**Hydrocinnamic acid**

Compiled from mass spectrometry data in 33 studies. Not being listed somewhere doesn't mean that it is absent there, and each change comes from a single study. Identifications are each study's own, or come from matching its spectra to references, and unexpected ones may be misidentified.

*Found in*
  blood serum (Mus musculus) | 6 studies
  feces (Homo sapiens) | 3 studies
  blood serum (Homo sapiens) | 2 studies
  saliva (Homo sapiens) | 2 studies
  blood plasma (Mus musculus) | 2 studies
  feces (microbial community with Homo sapiens) | 2 studies
  cultured cells (Acinetobacter johnsonii) | 1 study
  cultured cells (Acinetobacter radioresistens) | 1 study
  blood serum (Bos indicus) | 1 study
  blood plasma (Bos taurus) | 1 study
  uterine fluid (Bos taurus) | 1 study
  feces (Felis catus) | 1 study
  blood plasma (Homo sapiens) | 1 study
  amniotic fluid (Homo sapiens) | 1 study
  rectal tumor (Homo sapiens) | 1 study
  urine (Homo sapiens) | 1 study
  liver (Macaca fascicularis) | 1 study
  blood serum (Macaca fascicularis) | 1 study
  hepatic portal vein serum (Macaca fascicularis) | 1 study
  cultured cells (Mortierella alpina) | 1 study
  cecal contents (Mus musculus with Clostridium sporogenes) | 1 study
  feces (Mus musculus with Clostridium sporogenes) | 1 study
  urine (Mus musculus) | 1 study
  cecal contents (Mus musculus with Bacteroides thetaiotaomicron with Clostridium sporogenes with Escherichia coli) | 1 study
  cecal contents (Mus musculus with Bacteroides thetaiotaomicron with Clostridium sporogenes with Escherichia coli with Clostridioides difficile) | 1 study
  liver (Mus musculus) | 1 study
  heart (Mus musculus) | 1 study
  feces (Mus musculus) | 1 study
  feces (Mus musculus with Limosilactobacillus reuteri) | 1 study
  colon (Mus musculus) | 1 study
  blood plasma (Rattus norvegicus) | 1 study
  liver (Rattus norvegicus) | 1 study
  feces (Sus scrofa) | 1 study
  feces (Sus scrofa with Escherichia coli) | 1 study

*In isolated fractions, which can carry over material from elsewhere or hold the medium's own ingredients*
  cultured cells, culture medium (Acinetobacter johnsonii) | 1 study
  cultured cells, culture medium (Acinetobacter radioresistens) | 1 study

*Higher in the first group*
  cecal contents of gnotobiotic Swiss Webster mice colonized with B. thetaiotaomicron, C. sporogenes and E. coli; wild-type vs toxin-deficient C. difficile R20291 infection: 4.9x (n=5)
  feces of weaned piglets; day 6 vs day -1 in sham-dosed controls: 8.2x (n=4)
  stool of healthy adult volunteers; vegan diet vs omnivore diet: 3.3x (n=8)
  uterine fluid of Holstein dairy cows; cows with metritis vs matched cows without metritis, on the day of metritis diagnosis: 110x (n=52)

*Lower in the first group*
  blood plasma of Holstein dairy cows; cows with metritis vs cows without metritis, at calving: 1.7x (n=51)
  serum of 15-month-old male mice; 16 h fast vs fed, wild type: 5.8x (n=6)
  serum of 15-month-old male mice; 16 h fast vs fed, SIRT1 overexpression: 6.7x (n=7)
  serum of 15-month-old male mice; 4 h fast vs fed, SIRT1 overexpression: 2.8x (n=7)
  serum of 15-month-old male mice; 16 h fast vs fed, SIRT6 overexpression: 6.3x (n=6); this study has 2 more such comparisons
  cecal contents of germ-free Swiss Webster mice mono-colonized with Clostridium sporogenes; fldC mutant vs wild-type Clostridium sporogenes colonization: 32x (n=5)
  cecal contents of gnotobiotic Swiss Webster mice colonized with B. thetaiotaomicron, C. sporogenes and E. coli; toxin-deficient C. difficile R20291 infection vs uninfected: 4.3x (n=4)
  feces of healthy adult domestic shorthair research cats; clindamycin with synbiotic (end of 21-day treatment) vs baseline: 3.9x (n=7)
  human stool samples; Crohn's disease vs non-IBD controls: 7x (n=56)
  human stool samples; ulcerative colitis vs non-IBD controls: 4.9x (n=56)
  stool of healthy adult volunteers; exclusive enteral nutrition diet vs omnivore diet: 4.1x (n=10)
  feces of germ-free Swiss Webster mice mono-colonized with Clostridium sporogenes; fldC mutant vs wild-type Clostridium sporogenes colonization: 17x (n=5)